**Csf1 – Macrophage colony-stimulating factor 1 in Mus musculus**

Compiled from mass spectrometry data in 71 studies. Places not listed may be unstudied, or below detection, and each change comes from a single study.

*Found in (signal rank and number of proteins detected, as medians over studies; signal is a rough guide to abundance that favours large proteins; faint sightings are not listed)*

- amniotic fluid: no. 170 of 530 (1 study)
- bone marrow-derived macrophages (Mus musculus with Mycobacterium avium): no. 390 of 2100 (1 study)
- Hoxb8-derived macrophages: no. 570 of 4300 (1 study)
- cerebrospinal fluid: no. 420 of 1500 (6 studies, 380 to 810)
- blood basophils: no. 740 of 3700 (1 study)
- blood serum: no. 400 of 950 (2 studies, 220 to 570)
- urine: no. 510 of 1300 (2 studies, 370 to 650)
- blood plasma: no. 690 of 1300 (4 studies, 660 to 710)
- mast cells: no. 1800 of 6600 (1 study)
- macrophages: no. 1700 of 5500 (2 studies, 990 to 2400)
- podocytes: no. 2000 of 7400 (1 study)
- pericytes: no. 1700 of 5000 (1 study)
- bone marrow-derived macrophages: no. 2000 of 5600 (4 studies, 350 to 4300)
- pulmonary artery smooth muscle cells: no. 1500 of 2200 (1 study)
- spinal cord neural stem cells: no. 3000 of 5400 (1 study)
- kidney medullary cells: no. 2800 of 4200 (1 study)
- NIH-3T3 cells: no. 3300 of 5700 (1 study)
- embryonic fibroblasts: no. 4000 of 7700 (7 studies, 1800 to 4900)
- tenocytes: no. 3600 of 6200 (1 study)
- lung fibroblasts: no. 4200 of 7100 (1 study)
- splenic red pulp macrophages: no. 4000 of 6400 (1 study)
- cerebral cortex: no. 4200 of 6300 (1 study)
- LM3 cells: no. 4000 of 5800 (1 study)
- fibroblasts: no. 4800 of 7900 (1 study)
- peritoneal macrophages: no. 4600 of 6800 (1 study)

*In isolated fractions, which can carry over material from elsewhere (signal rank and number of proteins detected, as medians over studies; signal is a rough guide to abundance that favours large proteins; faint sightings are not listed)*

- pancreatic stellate cells, culture medium: no. 20 of 260 (1 study)
- 9091 pancreatic cancer cells, culture medium: no. 94 of 2700 (1 study)
- brain endothelial cells, culture medium: no. 140 of 2000 (1 study)
- pancreatic cancer cells, culture medium: no. 210 of 2800 (1 study)
- embryonic fibroblasts, cell surface: no. 100 of 570 (1 study)
- embryonic fibroblasts, culture medium: no. 210 of 2300 (2 studies, 79 to 350)
- MC38 cells, culture medium: no. 220 of 1800 (1 study)
- keratinocytes, culture medium: no. 96 of 330 (1 study)
- Renca cells, extracellular vesicles: no. 160 of 840 (1 study)
- reprogrammed hepatocytes, culture medium: no. 260 of 1700 (1 study)
- dermal fibroblasts, culture medium: no. 150 of 510 (3 studies, 87 to 240)
- SCLC cells, extracellular vesicles: no. 400 of 2300 (1 study)
- astrocytes, culture medium: no. 560 of 3400 (1 study)
- C2C12 myotubes, culture medium: no. 340 of 1200 (1 study)
- 8661 pancreatic cancer cells, culture medium: no. 540 of 2600 (1 study)

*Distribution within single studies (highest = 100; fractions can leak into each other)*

- fractions of 4T1 cells: motile vesicles 100, 2800 g pellet 17, small extracellular vesicles 14, blebbisomes 9, down to large extracellular vesicles 7

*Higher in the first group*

- low-quality vs standard-quality feeder layer, medium at 16 h — conditioned medium of lethally irradiated mouse 3T3-J2 fibroblast feeder cells — 2.1x (n=3)
- activated vs naive — primary B cells from mouse lymph nodes — quantified only in Activated control (n=3)
- Compound 27 Elovl1 inhibitor (7 days) vs vehicle — membrane fraction of bone marrow cells from INR leukemic mice co-cultured with bone marrow endothelial cells — 2.2x (n=3)
- insulin (10 nM, 6 h) vs untreated — conditioned serum-free medium of differentiated C2C12 myotubes — 3.7x (n=5)
- CD3/CD28 activation for 48 h vs non-stimulated, empty vector — primary CD4+ T cells from mice transduced with an empty vector — quantified only in Control 48 h (n=4)
- pexidartinib (PLX3397) microglia depletion vs untreated control — cerebrospinal fluid of 3-month-old C57BL/6J mice — 1.9x (n=9)
- LPS (24 h) vs untreated, in wild type cells — immortalized adult-derived mouse microglial (IMG) cells — 3.3x (n=3)
- LPS (24 h) vs untreated, in Kdm5b knockout cells — immortalized adult-derived mouse microglial (IMG) cells — 2.5x (n=3)
- DMXAA (4 h) vs DMSO — serum-free conditioned medium of mouse RAW264.7 macrophage cells — 1.9x (n=3)

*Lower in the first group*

- trametinib plus nintedanib (3 days) vs untreated — secreted proteins in concentrated culture supernatant of mouse 9091 pancreatic cancer cells — 6x (n=3)
- trametinib plus nintedanib (7 days) vs untreated — secreted proteins in concentrated culture supernatant of mouse 9091 pancreatic cancer cells — 4.8x (n=3)
- day 15 vs day 13 — amniotic fluid of mouse fetuses — 2.5x (n=3)
- day 17 vs day 15 — amniotic fluid of mouse fetuses — 10x (n=3)
- day 3 vs day 0 of reprogramming, CYLD-deficient — mouse embryonic fibroblasts and early iPSC colonies during reprogramming with Yamanaka factors — 8.6x (n=3)
- 200 nM halofuginone (5 h) vs untreated, in eIF2α A/A cells — mouse embryonic fibroblasts with non-phosphorylatable eIF2α (S51A, A/A) — 1.3x (n=2)
- medium from Atg7 knockout adipocytes vs medium from wild type adipocytes, both on high-fat diet — medium conditioned for 24 h by gonadal white adipose tissue adipocytes from high-fat-diet-fed mice — 8.3x (n=4)
- Borcs7 knockout vs vector control — Hoxb8-derived mouse macrophages — 1.5x (n=8)
- ethanol vs untreated, in Bbs4 knockout cells — mouse kidney medullary (KM) cells — quantified only in Bbs4 KO untreated (n=3)
- Neisseria OMVs (50 µg/mL, 24 h) vs PBS — mouse macrophages in culture — 3.9x (n=3)
- IgE and IL-33 vs untreated — cultured primary mouse mast cells — 1.6x (n=4)
- IL-4 and IL-33 vs untreated — cultured primary mouse mast cells — 3x (n=4)
- IgE, IL-4 and IL-33 vs untreated — cultured primary mouse mast cells — 3.1x (n=4)
- BB94 vs DMSO — conditioned medium of cultured pancreatic cancer cells derived from KPCP mouse tumors — 2.1x (n=3)

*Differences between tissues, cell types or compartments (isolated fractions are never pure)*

- MoVes vs small EVs — extracellular vesicles from mouse 4T1 breast cancer cells — 7.7x higher (n=3)
- MoVes vs large EVs — extracellular vesicles from mouse 4T1 breast cancer cells — 12x higher (n=3)

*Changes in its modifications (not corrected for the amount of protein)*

- S350 O-GalNAc glycosylation (P07141): Galnt3 knockout vs wild type — submandibular gland of six-month-old male mice — 3.6x lower (n=2)
- S530 phosphorylation (P07141): TNF vs untreated, both insulin-stimulated — mouse 3T3-L1 adipocytes differentiated in culture — 3.7x higher (n=4)
- S530 phosphorylation (P07141): TNF vs untreated, both unstimulated — mouse 3T3-L1 adipocytes differentiated in culture — 4x higher (n=4)
- S531 phosphorylation (P07141): TNF vs untreated, both insulin-stimulated — mouse 3T3-L1 adipocytes differentiated in culture — 3x higher (n=4)
- S531 phosphorylation (P07141): TNF vs untreated, both unstimulated — mouse 3T3-L1 adipocytes differentiated in culture — 2.6x higher (n=4)
- S531 phosphorylation (P07141): 450 mOsm/l medium vs 350 mOsm/l control, both at 37 °C — quiescent primary lung fibroblasts from mice, grown to confluence in culture — 1.5x higher (n=2)
- S538 phosphorylation (P07141): TNF vs untreated, both unstimulated — mouse 3T3-L1 adipocytes differentiated in culture — 5x higher (n=4)
- T415 O-GalNAc glycosylation (P07141): Galnt3 knockout vs wild type — submandibular gland of six-month-old female mice — 1.7x lower (n=2)
- T415 O-GalNAc glycosylation (P07141): Galnt3 knockout vs wild type — submandibular gland of six-month-old male mice — 1.9x lower (n=2)